MSMEG_1682 – flavin-containing monooxygenase FMO in Mycolicibacterium smegmatis

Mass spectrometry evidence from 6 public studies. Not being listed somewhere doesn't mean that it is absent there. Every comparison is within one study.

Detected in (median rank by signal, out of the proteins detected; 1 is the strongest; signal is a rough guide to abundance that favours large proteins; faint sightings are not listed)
  cultured cells: #1200 of 3200 (6 studies, 100 to 1600)

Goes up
  riboflavin supplementation vs none, in Mycolicibacterium smegmatis wild-type cells grown to mid-log phase in 7H9 medium: 1.9x (n=3)

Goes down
  heat shock 45 °C for 3 h vs 37 °C, wild type, in Mycolicibacterium smegmatis MC2 155 cultures grown in 7H9 medium: 1.8x (n=3)